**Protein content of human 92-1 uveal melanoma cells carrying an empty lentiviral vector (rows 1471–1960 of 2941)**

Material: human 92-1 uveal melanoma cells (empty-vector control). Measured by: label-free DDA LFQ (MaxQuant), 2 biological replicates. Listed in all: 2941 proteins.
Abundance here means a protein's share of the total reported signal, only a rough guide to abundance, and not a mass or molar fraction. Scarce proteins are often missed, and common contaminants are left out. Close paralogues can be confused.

TRIOBP [Q9H2D6]: 58 ppm; PLXNB2 [O15031]: 58 ppm; PFDN1 [O60925]: 58 ppm; PDLIM5 [Q96HC4]: 58 ppm; SEC16A [O15027]: 58 ppm; WDR18 [Q9BV38]: 57 ppm; SNRPA1 [P09661]: 57 ppm; H3C1/H3-4 [P68431]: 57 ppm; BZW2 [Q9Y6E2]: 57 ppm; PAIP1 [Q9H074]: 57 ppm; GGA2 [Q9UJY4]: 57 ppm; AQR [O60306]: 57 ppm.
PTPRF [P10586]: 56 ppm; ACSF3 [Q4G176]: 56 ppm; CALU [O43852]: 56 ppm; DERA [Q9Y315]: 56 ppm; CLIP1 [P30622]: 56 ppm, found in 1 of 2; DDR2 [Q16832]: 56 ppm, found in 1 of 2; THOC1 [Q96FV9]: 56 ppm; YBX3 [P16989]: 56 ppm; RNMT [O43148]: 56 ppm; PSAP [P07602]: 56 ppm; P2RX7 [Q99572]: 56 ppm; CNN2 [Q99439]: 56 ppm.
PRKACA [P17612]: 56 ppm, found in 1 of 2; TST [Q16762]: 56 ppm; OGA [O60502]: 56 ppm; RASAL2 [Q9UJF2]: 56 ppm; PPP6R1 [Q9UPN7]: 56 ppm; PCYT2 [Q99447]: 56 ppm; UBE2I [P63279]: 55 ppm; SCFD1 [Q8WVM8]: 55 ppm; NEDD8 [Q15843]: 55 ppm; AKR7A2 [O43488]: 55 ppm; CNPY3 [Q9BT09]: 55 ppm; GATD3 [H7C1F6]: 55 ppm.
NAGLU [P54802]: 55 ppm; CDK4 [P11802]: 55 ppm; DNAJA3 [Q96EY1]: 55 ppm; ACOT9 [Q9Y305]: 55 ppm; NAA50 [Q9GZZ1]: 55 ppm; RAB10 [P61026]: 55 ppm; CTBP2 [P56545]: 55 ppm; SAR1A [Q9NR31]: 55 ppm; SUPV3L1 [Q8IYB8]: 55 ppm; CCDC6 [Q16204]: 55 ppm; PLPBP [O94903]: 54 ppm; NOL6 [Q9H6R4]: 54 ppm.
ACP1 [P24666]: 54 ppm; ANAPC7 [Q9UJX3]: 54 ppm; PPIL1 [Q9Y3C6]: 54 ppm; RAE1 [P78406]: 54 ppm; PSME4 [Q14997]: 54 ppm; HSPA14 [Q0VDF9]: 54 ppm; SARNP [P82979]: 54 ppm; PTGFRN [Q9P2B2]: 54 ppm; TFG [Q92734]: 54 ppm; GRSF1 [Q12849]: 54 ppm; SLC39A14 [Q15043]: 54 ppm; ZFYVE16 [Q7Z3T8]: 54 ppm.
MACROD1 [Q9BQ69]: 54 ppm; FTO [Q9C0B1]: 54 ppm; RAB21 [Q9UL25]: 54 ppm; FKBP8 [Q14318]: 54 ppm; TFAM [Q00059]: 54 ppm; PRPF31 [Q8WWY3]: 54 ppm; HP1BP3 [Q5SSJ5]: 54 ppm; CLPB [Q9H078]: 53 ppm; STAG2 [Q8N3U4]: 53 ppm; PDXDC1 [Q6P996]: 53 ppm; UBR5 [O95071]: 53 ppm; EXOC5 [O00471]: 53 ppm.
USP15 [Q9Y4E8]: 53 ppm; EEF2K [O00418]: 53 ppm; RFC1 [P35251]: 53 ppm; CHERP [Q8IWX8]: 53 ppm; LARS2 [Q15031]: 52 ppm; DYNLL1 [P63167]: 52 ppm; MRTO4 [Q9UKD2]: 52 ppm, found in 1 of 2; CUL4B [Q13620]: 52 ppm; PDLIM1 [O00151]: 52 ppm, found in 1 of 2; CTSC [P53634]: 52 ppm; DDX18 [Q9NVP1]: 52 ppm; DNAJC10 [Q8IXB1]: 52 ppm.
SH3BGRL [O75368]: 52 ppm; WDR3 [Q9UNX4]: 52 ppm, found in 1 of 2; COPZ1 [P61923]: 52 ppm; UHRF1 [Q96T88]: 52 ppm; SART1 [O43290]: 52 ppm; TCF25 [Q9BQ70]: 52 ppm; SLC38A1 [Q9H2H9]: 52 ppm; KLC2 [Q9H0B6]: 52 ppm; STT3A [P46977]: 52 ppm; SYNE2 [Q8WXH0]: 52 ppm; SLC25A12 [O75746]: 52 ppm; ERCC2 [P18074]: 51 ppm.
SEPTIN6 [Q14141]: 51 ppm; TPD52 [P55327]: 51 ppm; MRPS27 [Q92552]: 51 ppm; HPDL [Q96IR7]: 51 ppm; PI4KA [P42356]: 51 ppm; NBEA [Q8NFP9]: 51 ppm, found in 1 of 2; EEF1E1 [O43324]: 51 ppm; NPM3 [O75607]: 51 ppm; ARRB1 [P49407]: 51 ppm; LPCAT1 [Q8NF37]: 51 ppm; ADNP [Q9H2P0]: 51 ppm; UCHL5 [Q9Y5K5]: 51 ppm.
GLA [P06280]: 51 ppm; SEC23B [Q15437]: 51 ppm; TRMT1 [Q9NXH9]: 51 ppm; EIF3J [O75822]: 51 ppm; SNX3 [O60493]: 51 ppm; ATP5MF [P56134]: 51 ppm; RHOC [P08134]: 51 ppm; SNX12 [Q9UMY4]: 51 ppm; ABHD14B [Q96IU4]: 50 ppm; OSBPL1A [Q9BXW6]: 50 ppm; DNPH1 [O43598]: 50 ppm; CPT2 [P23786]: 50 ppm, found in 1 of 2.
UBAP2L [Q14157]: 50 ppm; DSTYK [Q6XUX3]: 50 ppm; FAM50A [Q14320]: 50 ppm; SLK [Q9H2G2]: 50 ppm; MTCH1 [Q9NZJ7]: 50 ppm; ATP5MG [O75964]: 50 ppm; SH3PXD2B [A1X283]: 49 ppm; IMPDH1 [P20839]: 49 ppm; RPL35 [P42766]: 49 ppm; VPS16 [Q9H269]: 49 ppm; PPM1H [Q9ULR3]: 49 ppm, found in 1 of 2; LGALS1 [P09382]: 49 ppm.
NPC2 [P61916]: 49 ppm; HIBADH [P31937]: 49 ppm; FARP1 [Q9Y4F1]: 49 ppm; USP24 [Q9UPU5]: 49 ppm; UBXN1 [Q04323]: 49 ppm; SRPK1 [Q96SB4]: 48 ppm; CHMP4B [Q9H444]: 48 ppm; CHD1L [Q86WJ1]: 48 ppm; NUP98 [P52948]: 48 ppm; PREB [Q9HCU5]: 48 ppm; NUP214 [P35658]: 48 ppm; WDR91 [A4D1P6]: 48 ppm.
ABHD10 [Q9NUJ1]: 48 ppm; BYSL [Q13895]: 48 ppm; CAMK2D [Q13557]: 48 ppm; HDHD5 [Q9BXW7]: 48 ppm; TMX3 [Q96JJ7]: 48 ppm; RPRD1B [Q9NQG5]: 48 ppm; HPRT1 [P00492]: 47 ppm; PCM1 [Q15154]: 47 ppm, found in 1 of 2; HERC4 [Q5GLZ8]: 47 ppm; CDV3 [Q9UKY7]: 47 ppm, found in 1 of 2; RNF20 [Q5VTR2]: 47 ppm; FAM98B [Q52LJ0]: 47 ppm.
HAGH [Q16775]: 47 ppm; SMAP [O00193]: 47 ppm; HIGD1A [Q9Y241]: 47 ppm, found in 1 of 2; TK1 [P04183]: 47 ppm; SUN2 [Q9UH99]: 47 ppm; GOLGA2 [Q08379]: 47 ppm; NME1 [P15531]: 47 ppm, found in 1 of 2; SSR4 [P51571]: 47 ppm; ATG3 [Q9NT62]: 47 ppm; QTRT2 [Q9H974]: 47 ppm; RBM4/RBM4B [Q9BWF3]: 47 ppm; PPME1 [Q9Y570]: 47 ppm.
FTH1 [P02794]: 46 ppm; PDAP1 [Q13442]: 46 ppm; SOS1 [Q07889]: 46 ppm; PSMD10 [O75832]: 46 ppm; KIF2A [O00139]: 46 ppm; NCAPG [Q9BPX3]: 46 ppm; ATXN10 [Q9UBB4]: 46 ppm; WDR75 [Q8IWA0]: 46 ppm; MANF [P55145]: 46 ppm; TIGAR [Q9NQ88]: 46 ppm; FAHD2A [Q96GK7]: 46 ppm; TSN [Q15631]: 46 ppm, found in 1 of 2.
DDX23 [Q9BUQ8]: 45 ppm; NAA25 [Q14CX7]: 45 ppm; RRP1 [P56182]: 45 ppm; COG1 [Q8WTW3]: 45 ppm; TKFC [Q3LXA3]: 45 ppm; VAC14 [Q08AM6]: 45 ppm; MMP14 [P50281]: 45 ppm, found in 1 of 2; RPL22L1 [Q6P5R6]: 45 ppm; UBE2K [P61086]: 45 ppm, found in 1 of 2; KIFC1 [Q9BW19]: 45 ppm; GTF2F1 [P35269]: 45 ppm; NPC1 [O15118]: 45 ppm, found in 1 of 2.
IKBKB [O14920]: 45 ppm; MCCC1 [Q96RQ3]: 45 ppm; TP53BP1 [Q12888]: 44 ppm; SNW1 [Q13573]: 44 ppm; ATL2 [Q8NHH9]: 44 ppm; OGFR [Q9NZT2]: 44 ppm; YME1L1 [Q96TA2]: 44 ppm; STAT3 [P40763]: 44 ppm; RPS24 [P62847]: 44 ppm; GOLGB1 [Q14789]: 44 ppm; PBDC1 [Q9BVG4]: 44 ppm; BTAF1 [O14981]: 44 ppm.
EXOC7 [Q9UPT5]: 44 ppm; TRA2B [P62995]: 43 ppm; TM9SF2 [Q99805]: 43 ppm; DNAAF5 [Q86Y56]: 43 ppm; PDCD5 [O14737]: 43 ppm; SMARCAD1 [Q9H4L7]: 43 ppm; PYCR3 [Q53H96]: 43 ppm; PLAA [Q9Y263]: 43 ppm; DAP3 [P51398]: 43 ppm; ITPA [Q9BY32]: 43 ppm; GATAD2B [Q8WXI9]: 43 ppm; POGLUT2 [Q6UW63]: 43 ppm.
PLXNC1 [O60486]: 43 ppm; EMG1 [Q92979]: 43 ppm; DHX29 [Q7Z478]: 43 ppm; EPS15 [P42566]: 43 ppm; ADAM10 [O14672]: 43 ppm; NPTN [Q9Y639]: 43 ppm; TMEM205 [Q6UW68]: 43 ppm; PSIP1 [O75475]: 43 ppm; GMPPB [Q9Y5P6]: 42 ppm; PLD3 [Q8IV08]: 42 ppm, found in 1 of 2; MRE11 [P49959]: 42 ppm; PPP4R2 [Q9NY27]: 42 ppm.
QKI [Q96PU8]: 42 ppm; MCC [P23508]: 42 ppm; TXNRD2 [Q9NNW7]: 42 ppm; DNPEP [Q9ULA0]: 42 ppm; ARMCX3 [Q9UH62]: 42 ppm; PBXIP1 [Q96AQ6]: 42 ppm; CHMP2A [O43633]: 42 ppm; VPS18 [Q9P253]: 42 ppm; COX5A [P20674]: 42 ppm; SGSM3 [Q96HU1]: 42 ppm, found in 1 of 2; HACD3 [Q9P035]: 42 ppm, found in 1 of 2; TTC1 [Q99614]: 42 ppm.
LEO1 [Q8WVC0]: 42 ppm; CTSL [P07711]: 42 ppm; MOV10 [Q9HCE1]: 41 ppm; ALDH5A1 [P51649]: 41 ppm; NRDC [O43847]: 41 ppm; MEPCE [Q7L2J0]: 41 ppm; GRPEL1 [Q9HAV7]: 41 ppm; CPSF7 [Q8N684]: 41 ppm; CSRP1 [P21291]: 41 ppm; SRI [P30626]: 41 ppm; FAM91A1 [Q658Y4]: 40 ppm; SNRNP40 [Q96DI7]: 40 ppm, found in 1 of 2.
SEPTIN10 [Q9P0V9]: 40 ppm; SEC13 [P55735]: 40 ppm; PRPS1 [P60891]: 40 ppm; AASS [Q9UDR5]: 40 ppm; HIBCH [Q6NVY1]: 40 ppm; EDC4 [Q6P2E9]: 40 ppm; PSMD9 [O00233]: 40 ppm; JUP [P14923]: 40 ppm; PIN1 [Q13526]: 40 ppm; XPO4 [Q9C0E2]: 40 ppm; HNRNPLL [Q8WVV9]: 40 ppm; LUC7L [Q9NQ29]: 40 ppm.
ECI2 [O75521]: 40 ppm; ACSS2 [Q9NR19]: 40 ppm; ADRM1 [Q16186]: 40 ppm; UTP20 [O75691]: 39 ppm; NEU1 [Q99519]: 39 ppm; BAZ1B [Q9UIG0]: 39 ppm, found in 1 of 2; ZMPSTE24 [O75844]: 39 ppm; NIBAN2 [Q96TA1]: 39 ppm; RANBP9 [Q96S59]: 39 ppm; DNASE2 [O00115]: 39 ppm; SLC25A11 [Q02978]: 39 ppm, found in 1 of 2; PRPSAP2 [O60256]: 39 ppm.
ANAPC1 [Q9H1A4]: 39 ppm; COX6B1 [P14854]: 39 ppm; FKBP2 [P26885]: 39 ppm; PTPN1 [P18031]: 39 ppm; RDH14 [Q9HBH5]: 39 ppm; SUMO2 [P61956]: 39 ppm; LNPK [Q9C0E8]: 39 ppm; PAF1 [Q8N7H5]: 39 ppm; NUDT4 [Q9NZJ9]: 39 ppm; TNPO2 [O14787]: 39 ppm; ABCF3 [Q9NUQ8]: 39 ppm; P3H3 [Q8IVL6]: 39 ppm.
DCXR [Q7Z4W1]: 39 ppm; SRPRA [P08240]: 38 ppm; POLA1 [P09884]: 38 ppm, found in 1 of 2; CUTA [O60888]: 38 ppm; GATAD2A [Q86YP4]: 38 ppm; PIGS [Q96S52]: 38 ppm; PFDN6 [O15212]: 38 ppm; ELP1 [O95163]: 38 ppm; SRPK2 [P78362]: 38 ppm; SRC [P12931]: 38 ppm; TONSL [Q96HA7]: 38 ppm, found in 1 of 2; RPL35A [P18077]: 38 ppm.
CAPZA2 [P47755]: 38 ppm; TOP2B [Q02880]: 37 ppm, found in 1 of 2; RCN2 [Q14257]: 37 ppm; IST1 [P53990]: 37 ppm; ACBD3 [Q9H3P7]: 37 ppm; CAND2 [O75155]: 37 ppm; MGME1 [Q9BQP7]: 37 ppm, found in 1 of 2; FRYL [O94915]: 37 ppm; SNCA [P37840]: 37 ppm; EXD2 [Q9NVH0]: 37 ppm; PTCD1 [O75127]: 37 ppm; NOC2L [Q9Y3T9]: 37 ppm, found in 1 of 2.
APP [P05067]: 37 ppm; CPT1A [P50416]: 37 ppm; GNAI2 [P04899]: 37 ppm; NDUFV2 [P19404]: 37 ppm; PFN2 [G5E9Q6]: 37 ppm; ILKAP [Q9H0C8]: 37 ppm; CYP51A1 [Q16850]: 36 ppm; PHYHIPL [Q96FC7]: 36 ppm; SEH1L [Q96EE3]: 36 ppm; ZC3HAV1L [Q96H79]: 36 ppm; FLAD1 [Q8NFF5]: 36 ppm; CD276 [Q5ZPR3]: 36 ppm.
EMD [P50402]: 36 ppm; TRIP13 [Q15645]: 36 ppm; EPB41L2 [O43491]: 36 ppm, found in 1 of 2; ELP2 [Q6IA86]: 36 ppm; DIP2B [Q9P265]: 36 ppm; YTHDF3 [Q7Z739]: 36 ppm; LBR [Q14739]: 36 ppm; ENOPH1 [Q9UHY7]: 36 ppm; YY1 [P25490]: 36 ppm; RPS26/RPS26P11 [P62854]: 36 ppm; SCARB2 [Q14108]: 36 ppm, found in 1 of 2; MBNL1 [Q9NR56]: 36 ppm.
STX12 [Q86Y82]: 36 ppm; EIF2AK2 [P19525]: 36 ppm; CCDC124 [Q96CT7]: 36 ppm; STAT6 [P42226]: 36 ppm; COPS6 [Q7L5N1]: 36 ppm; NDUFB9 [Q9Y6M9]: 36 ppm; OCIAD1 [Q9NX40]: 35 ppm; COTL1 [Q14019]: 35 ppm; ZNF579 [Q8NAF0]: 35 ppm; FKBP15 [Q5T1M5]: 35 ppm; PPIL4 [Q8WUA2]: 35 ppm; TRMT5 [Q32P41]: 35 ppm.
TRIM26 [Q12899]: 35 ppm; PTMA [P06454]: 35 ppm; S100A1 [P23297]: 35 ppm; SCD [O00767]: 35 ppm; LSM3 [P62310]: 35 ppm; PICALM [Q13492]: 35 ppm; HDGFL2 [Q7Z4V5]: 34 ppm; EPHX1 [P07099]: 34 ppm; STRBP [Q96SI9]: 34 ppm, found in 1 of 2; GRN [P28799]: 34 ppm, found in 1 of 2; IK [Q13123]: 34 ppm; H2AC21 [Q8IUE6]: 34 ppm.
NAA10 [P41227]: 34 ppm; PDXK [O00764]: 34 ppm; ARMC1 [Q9NVT9]: 34 ppm; CEBPZ [Q03701]: 34 ppm, found in 1 of 2; NMD3 [Q96D46]: 34 ppm; TSC2 [P49815]: 34 ppm; GTF3C3 [Q9Y5Q9]: 34 ppm; ASPSCR1 [Q9BZE9]: 34 ppm; DHCR7 [Q9UBM7]: 34 ppm, found in 1 of 2; AKAP8L [Q9ULX6]: 34 ppm; INTS3 [Q68E01]: 34 ppm; CYB5R1 [Q9UHQ9]: 33 ppm, found in 1 of 2.
RRAGA [Q7L523]: 33 ppm; RING1 [Q06587]: 33 ppm; XRCC1 [F5H8D7]: 33 ppm; PDCD10 [Q9BUL8]: 33 ppm; POLDIP2 [Q9Y2S7]: 33 ppm; TBC1D15 [Q8TC07]: 33 ppm; ADAM9 [Q13443]: 33 ppm; TTI1 [O43156]: 33 ppm; GSK3B [P49841]: 33 ppm; GOLT1B [Q9Y3E0]: 33 ppm; EML2 [O95834]: 33 ppm, found in 1 of 2; RPAP3 [Q9H6T3]: 33 ppm.
PTPA [Q15257]: 33 ppm; GNB4 [Q9HAV0]: 33 ppm, found in 1 of 2; POLD2 [P49005]: 33 ppm; PRRC2C [E7EPN9]: 33 ppm, found in 1 of 2; CSNK2B [P67870]: 33 ppm, found in 1 of 2; POLRMT [O00411]: 33 ppm; CBX5 [P45973]: 33 ppm, found in 1 of 2; NUDT9 [Q9BW91]: 33 ppm; VTA1 [Q9NP79]: 33 ppm; FNTA [P49354]: 33 ppm; PIK3C2A [O00443]: 33 ppm; NOC3L [Q8WTT2]: 32 ppm, found in 1 of 2.
PGAM5 [Q96HS1]: 32 ppm, found in 1 of 2; ZCCHC8 [Q6NZY4]: 32 ppm; C8orf82 [Q6P1X6]: 32 ppm; PWP2 [Q15269]: 32 ppm, found in 1 of 2; REPIN1 [Q9BWE0]: 32 ppm; MRPL28 [Q13084]: 32 ppm; MRPS30 [Q9NP92]: 32 ppm; CSNK1A1/CSNK1A1L [P48729]: 32 ppm; NRAS [P01111]: 32 ppm; ARL6IP5 [O75915]: 32 ppm; LRSAM1 [Q6UWE0]: 32 ppm; MYO9B [Q13459]: 32 ppm.
OTUD6B [Q8N6M0]: 32 ppm; PRP4K [Q13523]: 32 ppm; STRN3 [Q13033]: 32 ppm; LARP4B [Q92615]: 31 ppm; WASHC4 [Q2M389]: 31 ppm; SNX17 [Q15036]: 31 ppm; PHF6 [Q8IWS0]: 31 ppm; RHOG [P84095]: 31 ppm; ARPC1B [O15143]: 31 ppm, found in 1 of 2; MPRIP [Q6WCQ1]: 31 ppm; SMARCC2 [Q8TAQ2]: 31 ppm; VPS29 [Q9UBQ0]: 31 ppm, found in 1 of 2.
NDUFB11 [Q9NX14]: 31 ppm; ARFIP1 [P53367]: 31 ppm; LEMD3 [Q9Y2U8]: 31 ppm; MAGOHB [Q96A72]: 31 ppm, found in 1 of 2; PAK4 [O96013]: 31 ppm; GNA13 [Q14344]: 30 ppm; UBR7 [Q8N806]: 30 ppm; GTPBP4 [Q9BZE4]: 30 ppm; MRPS2 [Q9Y399]: 30 ppm; TTC7B [Q86TV6]: 30 ppm; MIA3 [Q5JRA6]: 30 ppm, found in 1 of 2; EIF2B2 [P49770]: 30 ppm.
ATP11A [P98196]: 30 ppm, found in 1 of 2; ARHGAP35 [Q9NRY4]: 30 ppm; NXN [Q6DKJ4]: 30 ppm; CLPTM1 [O96005]: 30 ppm; SCARB1 [B7ZKQ9]: 30 ppm; COX17 [Q14061]: 30 ppm, found in 1 of 2; TSR1 [Q2NL82]: 30 ppm; TRAM1 [Q15629]: 30 ppm; SPTBN2 [O15020]: 30 ppm, found in 1 of 2; MYO5A [Q9Y4I1]: 30 ppm; NTMT1 [Q9BV86]: 30 ppm; DNAJC9 [Q8WXX5]: 30 ppm.
TMEM30A [Q9NV96]: 30 ppm, found in 1 of 2; TPMT [P51580]: 30 ppm; UQCRB [P14927]: 30 ppm; GNE [Q9Y223]: 30 ppm; HIP1R [O75146]: 30 ppm; LRPAP1 [P30533]: 30 ppm; GIGYF2 [Q6Y7W6]: 30 ppm; JMJD6 [Q6NYC1]: 30 ppm; RABL6 [Q3YEC7]: 30 ppm; RSF1 [Q96T23]: 30 ppm, found in 1 of 2; DDX24 [Q9GZR7]: 29 ppm, found in 1 of 2; MRPL3 [P09001]: 29 ppm.
EFHD2 [Q96C19]: 29 ppm; BRIX1 [Q8TDN6]: 29 ppm, found in 1 of 2; TERF2IP [Q9NYB0]: 29 ppm; DDX27 [Q96GQ7]: 29 ppm, found in 1 of 2; MTPAP [Q9NVV4]: 29 ppm; FLOT1 [O75955]: 29 ppm, found in 1 of 2; PCYT1A [P49585]: 29 ppm, found in 1 of 2; RBFOX2 [O43251]: 29 ppm; SCAMP1 [O15126]: 29 ppm; ARID1A [O14497]: 29 ppm; PKN2 [Q16513]: 29 ppm; TYMS [P04818]: 29 ppm.
SEC24B [O95487]: 29 ppm; KIF13B [Q9NQT8]: 29 ppm; ZC3H15 [Q8WU90]: 29 ppm, found in 1 of 2; RRP9 [O43818]: 29 ppm, found in 1 of 2; CMPK1 [P30085]: 29 ppm; RHOT1 [Q8IXI2]: 29 ppm; LSM1 [O15116]: 28 ppm; TMEM214 [Q6NUQ4]: 28 ppm; SCYL1 [Q96KG9]: 28 ppm; CMTR1 [Q8N1G2]: 28 ppm; PALLD [Q8WX93]: 28 ppm, found in 1 of 2; TRIM56 [Q9BRZ2]: 28 ppm.
NAPG [Q99747]: 28 ppm; RNF31 [Q96EP0]: 28 ppm; SAAL1 [Q96ER3]: 28 ppm; CRTAP [O75718]: 28 ppm; SH3BGRL3 [Q9H299]: 28 ppm; CHMP7 [Q8WUX9]: 28 ppm; DENR [O43583]: 28 ppm; PPP1CC [P36873]: 28 ppm; GUK1 [Q16774]: 28 ppm; RSU1 [Q15404]: 28 ppm.